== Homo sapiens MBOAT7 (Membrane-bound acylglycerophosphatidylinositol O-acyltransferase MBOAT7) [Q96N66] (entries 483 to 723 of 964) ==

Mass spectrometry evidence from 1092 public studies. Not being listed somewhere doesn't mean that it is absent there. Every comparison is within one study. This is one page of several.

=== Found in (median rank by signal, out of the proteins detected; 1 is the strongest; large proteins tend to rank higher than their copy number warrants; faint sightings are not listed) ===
  SW1990 cells  no. 2800 of 7000 (1 study)
  A549-ACE2 cells (Homo sapiens with Severe acute respiratory syndrome coronavirus 2)  no. 2500 of 5700 (3 studies, 2100 to 3300)
  bone marrow mesenchymal stem cells  no. 2500 of 5500 (2 studies, 1900 to 3100)
  HGEK-16 gingival keratinocytes  no. 1900 of 3100 (1 study)
  bronchial epithelial cells  no. 2300 of 4600 (2 studies, 1100 to 3400)
  Caki-2 cells  no. 1900 of 3300 (1 study)
  cerebellum  no. 2100 of 3700 (3 studies, 1400 to 2400)
  pleura  no. 2500 of 5500 (1 study)
  blood  no. 2000 of 3400 (1 study)
  colon submucosa/wall  no. 1900 of 3000 (1 study)
  143B cells  no. 2300 of 4500 (1 study)
  EOL-1 cells  no. 2600 of 5900 (1 study)
  SH-SY5Y cells  no. 3000 of 7500 (11 studies, middle half 2300 to 4400)
  A1847 cells  no. 2300 of 4400 (1 study)
  EGI-1 cells  no. 2600 of 5800 (1 study)
  SiHa cells (Homo sapiens with Human papillomavirus type 16)  no. 2100 of 3900 (1 study)
  H4 neuroglioma cells  no. 2000 of 3500 (1 study)
  skin organoid epidermis  no. 2900 of 7100 (1 study)
  LS1034 cells  no. 3100 of 7900 (1 study)
  451Lu cells  no. 2200 of 4000 (1 study)
  THP-1 cells  no. 2400 of 4600 (10 studies, middle half 1800 to 2800)
  right atrial appendage  no. 2200 of 3900 (1 study)
  pancreatic duct-like organoids  no. 2500 of 5200 (2 studies, 2300 to 2700)
  PeTa cells  no. 2100 of 3700 (1 study)
  Caki-1 cells  no. 2000 of 3400 (1 study)
  MelJuSo cells  no. 2500 of 5000 (2 studies, 1600 to 3300)
  brainstem organoids  no. 1900 of 3000 (1 study)
  sputum  no. 1800 of 2600 (1 study)
  PNT1A cells  no. 2500 of 5300 (1 study)
  rectal cancer  no. 2200 of 4000 (1 study)
  frontal lobe  no. 1900 of 3000 (1 study)
  A549-ACE2 cells (Homo sapiens with Severe acute respiratory syndrome-related coronavirus)  no. 2700 of 5700 (1 study)
  DKFZ-BT40 cells  no. 2600 of 5600 (1 study)
  SGBS preadipocytes  no. 1800 of 2600 (1 study)
  RPTEC/TERT1 cells  no. 2200 of 4000 (1 study)
  OMM2.3 cells  no. 2000 of 3300 (1 study)
  Jurkat cells  no. 3100 of 7500 (7 studies, 1800 to 4800)
  MM6 cells  no. 2700 of 5900 (1 study)
  iPSC-derived neuronal cells  no. 3100 of 7600 (1 study)
  bone marrow stromal stem cells  no. 2200 of 3700 (1 study)
  T-ALL cells  no. 3100 of 7500 (1 study)
  diffuse intrinsic pontine glioma cells  no. 2100 of 3300 (1 study)
  colorectal tumor  no. 2300 of 4000 (5 studies, 1500 to 3900)
  choroid plexus organoids  no. 2800 of 6300 (1 study)
  occipital cortex  no. 2200 of 3800 (1 study)
  TIG-3 cells  no. 2900 of 6700 (1 study)
  PL-21 cells  no. 2700 of 5700 (1 study)
  Caco-2 cells (Homo sapiens with Severe acute respiratory syndrome coronavirus 2)  no. 2600 of 5200 (3 studies, 2300 to 2800)
  fibroblasts (Homo sapiens with Murine respirovirus)  no. 3100 of 7300 (1 study)
  MKL-1 cells (Homo sapiens with Merkel cell polyomavirus)  no. 2300 of 3900 (1 study)
  RS4;11 cells  no. 2800 of 5800 (1 study)
  white matter  no. 2700 of 5200 (2 studies, 2400 to 3000)
  double-positive cells  no. 2800 of 5800 (1 study)
  A2780 cells  no. 3000 of 6300 (2 studies, 2900 to 3000)
  N/TERT keratinocytes  no. 2500 of 4700 (1 study)
  iPSC-derived astrocytes (Homo sapiens with JC polyomavirus)  no. 3200 of 7600 (1 study)
  SIG-M5 cells  no. 2800 of 5800 (1 study)
  teratoma  no. 2200 of 3400 (1 study)
  hippocampal graft (Homo sapiens with Mus musculus)  no. 3300 of 7600 (1 study)
  OECM-1 cells  no. 3100 of 6700 (1 study)
  aortic valve  no. 2300 of 3800 (1 study)
  HEK293T cells  no. 3100 of 7000 (19 studies, middle half 2400 to 4000)
  ACHN cells  no. 2200 of 3400 (1 study)
  neurons  no. 2900 of 5800 (1 study)
  HEK293 cells  no. 3100 of 7000 (34 studies, middle half 2300 to 3900)
  T-REx-293 cells  no. 3200 of 7100 (2 studies, 2700 to 3600)
  UPMM2 cells  no. 2100 of 3000 (1 study)
  femoral artery  no. 2300 of 3600 (1 study)
  embryonic stem cells  no. 3200 of 7200 (5 studies, 2500 to 3300)
  UPMM3 cells  no. 2200 of 3200 (1 study)
  SUM159PT cells  no. 3000 of 6000 (4 studies, 1700 to 3800)
  THP-1 macrophages (Homo sapiens with Vaccinia virus)  no. 3300 of 7200 (1 study)
  bone marrow mesenchymal progenitor cells  no. 2300 of 3500 (1 study)
  OMM2.5 cells  no. 2200 of 3400 (1 study)
  UM-UC-3 cells  no. 2500 of 4100 (2 studies, 1800 to 3200)
  WM239A cells  no. 3300 of 7200 (1 study)
  HEL cells  no. 2900 of 5500 (1 study)
  kidney  no. 2900 of 5400 (2 studies, 2800 to 3000)
  HFFF-TERT fibroblasts (Homo sapiens with Human betaherpesvirus 5)  no. 3400 of 7800 (1 study)
  kidney tubules  no. 2700 of 5000 (1 study)
  MOLT-16 cells  no. 2300 of 3400 (1 study)
  memory T cells  no. 2900 of 5500 (1 study)
  stratum corneum  no. 2300 of 3500 (1 study)
  ML-2 cells  no. 3000 of 5800 (1 study)
  embryoid bodies  no. 3300 of 7200 (1 study)
  iPSC-derived dopaminergic neurons  no. 3700 of 8800 (1 study)
  giant cell tumor of bone cells  no. 3300 of 7000 (1 study)
  AsPC-1 cells  no. 2500 of 4000 (3 studies, 1500 to 3100)
  tumor pericytes  no. 2900 of 5600 (1 study)
  SEM cells  no. 3600 of 8100 (1 study)
  naive pluripotent stem cells  no. 2600 of 4300 (1 study)
  medulloblastoma  no. 3500 of 7700 (2 studies, 3000 to 4000)
  iPSC-derived myoblasts  no. 3000 of 5700 (1 study)
  K029A cells  no. 3200 of 6600 (1 study)
  HEL92.1.7 cells  no. 3000 of 5800 (1 study)
  BxPC-3 cells  no. 2300 of 3300 (3 studies, 1500 to 2300)
  Huh7 cells  no. 3400 of 7400 (9 studies, middle half 1700 to 4300)
  hepatocytes  no. 2900 of 5200 (2 studies, 2700 to 3100)
  OPM-2 cells  no. 3600 of 8100 (1 study)
  BT40 cells  no. 2800 of 4600 (1 study)
  SKM-1 cells  no. 3100 of 6000 (1 study)
  hESC-derived organoids  no. 3400 of 7200 (1 study)
  heart  no. 2400 of 3500 (2 studies, 1900 to 2900)
  pluripotent stem cell-derived neurons  no. 2600 of 4100 (1 study)
  SNU-C5 cells (Homo sapiens with Escherichia coli)  no. 3900 of 9100 (1 study)
  ChiPS4 cells  no. 2500 of 3900 (1 study)
  SD-1 cells  no. 3100 of 5700 (1 study)
  cultured breast cell line  no. 3400 of 6900 (1 study)
  liver  no. 3000 of 5200 (10 studies, middle half 2500 to 3200)
  SNU-423 cells  no. 3400 of 6600 (1 study)
  WaGa cells (Homo sapiens with Merkel cell polyomavirus)  no. 2700 of 4200 (1 study)
  stem cell-derived cerebral organoids  no. 3100 of 5600 (1 study)
  293T cells (Homo sapiens with Severe acute respiratory syndrome coronavirus 2)  no. 3600 of 7600 (1 study)
  CD4+CCR6+ T cells  no. 2900 of 5000 (1 study)
  myocardium  no. 3200 of 6000 (1 study)
  SNU-C5 cells  no. 3700 of 8000 (1 study)
  A549-hACE2 cells  no. 3400 of 6700 (1 study)
  A549-hACE2 cells (Homo sapiens with Severe acute respiratory syndrome coronavirus 2)  no. 3400 of 6700 (1 study)
  293T cells  no. 3600 of 7600 (1 study)
  parietal cortex  no. 2600 of 3700 (1 study)
  HFFF-TERT fibroblasts (Homo sapiens with Vaccinia virus)  no. 3500 of 6900 (2 studies, 3300 to 3800)
  SCaBER cells  no. 3100 of 5400 (1 study)
  LP-1 cells  no. 3800 of 8100 (1 study)
  stem cell-derived cardiomyocyte aggregates  no. 2700 of 4000 (1 study)
  HFFF-TERT fibroblasts  no. 3500 of 6900 (2 studies, 3200 to 3800)
  QBI-293 cells  no. 3600 of 7000 (1 study)
  AC16 cells (Homo sapiens with Severe acute respiratory syndrome coronavirus 2)  no. 2800 of 4400 (1 study)
  pelvis  no. 3200 of 5400 (1 study)
  melanoma  no. 3700 of 7300 (3 studies, 2500 to 4300)
  JJN-3 cells  no. 4000 of 8400 (1 study)
  bone marrow plasma cells  no. 2700 of 3900 (1 study)
  left ventricle  no. 3600 of 6700 (2 studies, 3300 to 3900)
  pancreatic stroma  no. 3200 of 5300 (1 study)
  luminal progenitor cells  no. 3400 of 5800 (1 study)
  Huh7 cells (Homo sapiens with Severe acute respiratory syndrome coronavirus 2)  no. 3800 of 7600 (1 study)
  stem cell-derived islets  no. 3000 of 4700 (1 study)
  medulloblastoma tumor  no. 4100 of 8300 (1 study)
  naive T cells  no. 3300 of 5400 (1 study)
  fibroblasts (Homo sapiens with Human betaherpesvirus 5)  no. 3700 of 6900 (1 study)
  KBM-7 cells  no. 3900 of 7500 (1 study)
  MM.1S cells  no. 3600 of 6400 (4 studies, 1600 to 4800)
  iPSC-derived neural cells  no. 4100 of 8300 (1 study)
  dental pulp stem cells  no. 3000 of 4400 (1 study)
  urothelial cells  no. 4000 of 7500 (1 study)
  trophectoderm-like cells  no. 4300 of 8600 (1 study)
  vertebra  no. 3500 of 5700 (1 study)
  HaCaT cells (Homo sapiens with Human alphaherpesvirus 1)  no. 3500 of 5800 (1 study)
  oral squamous cell carcinoma  no. 3200 of 4600 (1 study)
  liver spheroids  no. 3600 of 5900 (1 study)
  pelvis bone marrow  no. 3500 of 5500 (1 study)
  osteosarcoma cells  no. 4000 of 7100 (1 study)
  bronchial epithelial cells (Homo sapiens with Severe acute respiratory syndrome-related coronavirus)  no. 3500 of 5400 (1 study)
  U1 cells (Homo sapiens with Human immunodeficiency virus 1)  no. 3800 of 6400 (1 study)
  Huh7 cells (Homo sapiens with MERS coronavirus)  no. 4000 of 6900 (1 study)
  renal proximal tubular epithelial cells  no. 4200 of 7500 (1 study)
  bronchial epithelial cells (Homo sapiens with Severe acute respiratory syndrome coronavirus 2)  no. 3500 of 5400 (1 study)
  MEL202 R625G-DEG cells  no. 4300 of 7900 (1 study)
  fibroblasts (Homo sapiens with human cytomegalovirus)  no. 3900 of 6600 (1 study)
  skull  no. 3500 of 5100 (1 study)
  urothelial cells (Homo sapiens with BK polyomavirus)  no. 4200 of 7500 (1 study)
  1321N1 cells  no. 5100 of 11000 (1 study)
  lymphoma cell lines  no. 4700 of 9100 (1 study)
  renal proximal tubular epithelial cells (Homo sapiens with BK polyomavirus)  no. 4400 of 7500 (1 study)
  HFFF-TERT fibroblasts (Homo sapiens with human cytomegalovirus)  no. 4300 of 7300 (1 study)
  HEK293 Flp-In cells  no. 4700 of 8400 (1 study)
  Hep3B2.1-7 cells  no. 4300 of 6600 (1 study)
  iPSC-derived retinal pigment epithelium  no. 4600 of 7600 (1 study)
  D283 Med cells  no. 5400 of 9600 (1 study)
  OV81.2 cells  no. 4800 of 7200 (1 study)
  NALM-6 cells  no. 5100 of 8100 (1 study)
  NCI-H929 cells  no. 5300 of 8500 (1 study)
  Ewing sarcoma cells  no. 4900 of 7300 (1 study)
  Merkel cell carcinoma xenograft tumor (Homo sapiens with Mus musculus)  no. 6000 of 11000 (1 study)
  SK-N-BE(2) cells  no. 5100 of 7600 (1 study)

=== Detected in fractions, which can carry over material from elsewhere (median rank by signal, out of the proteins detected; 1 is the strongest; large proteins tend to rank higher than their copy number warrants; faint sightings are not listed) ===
  MDA-MB-231 cells, membranes  no. 150 of 4300 (1 study)
  dermal fibroblasts, extracellular matrix  no. 90 of 1400 (1 study)
  Jurkat cells, SMA-resistant membranes  no. 96 of 1500 (1 study)
  DOK cells, migrasomes  no. 130 of 2300 (1 study)
  HT-1197 cells, amyloid fraction  no. 130 of 1500 (1 study)
  RT4 cells, amyloid fraction  no. 150 of 1300 (1 study)
  K562 cells, SMA-resistant membranes  no. 110 of 710 (1 study)
  HL-60 cells, SMA-resistant membranes  no. 160 of 1400 (1 study)
  glioblastoma cells, mitochondria-associated membranes  no. 380 of 7500 (1 study)
  PNT2 cells, membranes  no. 260 of 3000 (1 study)
  SHEP21N cells, membranes  no. 290 of 3200 (1 study)
  SK-N-AS cells, plasma membrane  no. 340 of 4400 (1 study)
  Caco-2 cells, membranes  no. 280 of 2600 (1 study)
  J82 cells, extracellular matrix  no. 120 of 430 (1 study)
  ARPE-19 cells, late endosomes  no. 300 of 2400 (1 study)
  lung adenocarcinoma cell lines, membranes  no. 290 of 2200 (1 study)
  PANC-1 cells, cell surface  no. 240 of 1400 (1 study)
  pancreatic stellate cells, cell surface  no. 270 of 1800 (1 study)
  HCT116 cells, nucleus  no. 480 of 4700 (1 study)
  lung, extracellular vesicles  no. 320 of 1800 (1 study)
  MIA PaCa-2 cells, cell surface  no. 280 of 1300 (1 study)
  MDA-MB-231 cells, nucleus  no. 530 of 4600 (1 study)
  SK-BR-3 cells, membranes  no. 410 of 2500 (1 study)
  foreskin fibroblasts, nucleus  no. 600 of 4500 (1 study)
  engineered vascular tissue, ECM-enriched extract (guanidine)  no. 800 of 7800 (1 study)
  vascular smooth muscle cells, extracellular vesicles  no. 560 of 3900 (1 study)
  virions (Human betaherpesvirus 5 with Homo sapiens)  no. 400 of 1800 (1 study)
  NLF cells, plasma membrane  no. 630 of 4300 (1 study)
  MRC-5 cells, membranes  no. 510 of 2800 (1 study)
  16HBE14o- cells, microvesicles  no. 600 of 3800 (1 study)
  iPSC-derived cardiac fibroblast matrix, decellularized extracellular matrix  no. 740 of 5700 (1 study)
  U2OS cells, mitochondrial membranes  no. 610 of 3600 (1 study)
  adipocytes, mitochondria  no. 460 of 2000 (1 study)
  HEK293T cells, REEP5-positive ER membrane vesicles  no. 620 of 3700 (1 study)
  foreskin fibroblasts, cytoplasm  no. 800 of 5900 (1 study)
  engineered vascular tissue, soluble extract  no. 960 of 8100 (1 study)
  ARPE-19 cells, early endosomes  no. 560 of 2600 (1 study)
  NBL-S cells, plasma membrane  no. 780 of 4800 (1 study)
  fibroblasts, mitochondria-enriched membranes  no. 620 of 3100 (1 study)
  IMR-90 cells, insoluble fraction  no. 980 of 7300 (1 study)
  U2OS cells, chromatin  no. 650 of 3100 (1 study)
  A549 cells, late endosomes (Homo sapiens with Influenza A virus)  no. 1000 of 7200 (1 study)
  PC-3 cells, membranes  no. 820 of 4600 (1 study)
  HEK293T cells, SEC61b-positive ER membrane vesicles  no. 500 of 1700 (1 study)
  MCF7 cells, membrane and organelle fraction  no. 540 of 1800 (1 study)
  HCT116 cells, membranes  no. 700 of 3100 (2 studies, 500 to 910)
  AMO-1 cells, cell surface  no. 760 of 3400 (1 study)
  NCI-H358 tumoroids, extracellular matrix extract  no. 660 of 2500 (1 study)
  induced pluripotent stem cells, mitochondria-enriched membranes  no. 780 of 3300 (1 study)
  U2OS cells, mitochondria-enriched membranes  no. 850 of 3900 (1 study)
  umbilical vein endothelial cells, mitochondria  no. 760 of 2900 (1 study)
  NCCIT cells, membranes  no. 860 of 3400 (1 study)
  A549 cells, early endosomes (Homo sapiens with Influenza A virus)  no. 1300 of 7400 (1 study)
  pancreatic cancer cell lines, nucleus  no. 790 of 2800 (1 study)
  N/TERT keratinocytes, cell surface  no. 810 of 2800 (1 study)
  RPE1 cells, chromatin  no. 1000 of 4600 (1 study)
  KG-1a cells, SMA-resistant membranes  no. 790 of 2700 (1 study)
  ascites, extracellular vesicles  no. 870 of 2900 (1 study)
  metastatic melanoma tissue, extracellular vesicles  no. 1200 of 6000 (1 study)
  IMR-90 cells, soluble fraction  no. 1400 of 7100 (1 study)
  cerebral cortex, microvessels  no. 1300 of 6100 (1 study)
  neuroblastoma xenograft, plasma membrane  no. 1100 of 4400 (1 study)
  HEK293 cells, mitochondria  no. 1400 of 7000 (2 studies, 1300 to 1600)
  16HBE14o- cells, microvesicles (Homo sapiens with Mycobacteroides abscessus)  no. 1200 of 4500 (1 study)
  IMR-5 cells, plasma membrane  no. 1200 of 4500 (1 study)
  NB-EBC1 cells, plasma membrane  no. 1400 of 5000 (1 study)

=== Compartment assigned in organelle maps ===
  endoplasmic reticulum  Flp-In 293 cells, MRC-5 cells, fibroblasts, U2OS cells, liver, HEK293 cells, SGBS adipocytes, THP-1 cells, iNeurons, CFBE41o- cells, A549 cells